**Bacillus subtilis ydeM (Uncharacterized protein YdeM)**

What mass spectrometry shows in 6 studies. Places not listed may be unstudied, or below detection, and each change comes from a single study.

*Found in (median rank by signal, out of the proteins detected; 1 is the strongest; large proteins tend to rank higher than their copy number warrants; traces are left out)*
- cultured cells [no. 1000 of 1700 (3 studies, 960 to 1200)]
- spores [no. 1200 of 1800 (1 study)]
- pellicle biofilm [no. 1500 of 2500 (1 study)]

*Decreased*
- 3% ethanol (60 min) vs untreated, in stressosome deletion strain — Bacillus subtilis PY79 cells with clean deletion of rsbRA-rsbS and all other stressosome components — quantified only in Deletion untreated (n=3)
- 3% ethanol (60 min) vs untreated, in rsbRA/rsbS stop-codon strain — Bacillus subtilis PY79 cells with stop codons in rsbRA and rsbS and deletion of other stressosome components — quantified only in Stop untreated (n=3)
- transition phase vs late exponential phase, wild type — Bacillus subtilis 168 cells grown in LB — 1.6× (n=4)
- 20 h vs 8 h of biofilm growth — pellicle biofilm of Bacillus subtilis NCIB 3610 — 1.9× (n=3)
- 32 h vs 8 h of biofilm growth — pellicle biofilm of Bacillus subtilis NCIB 3610 — 1.9× (n=3)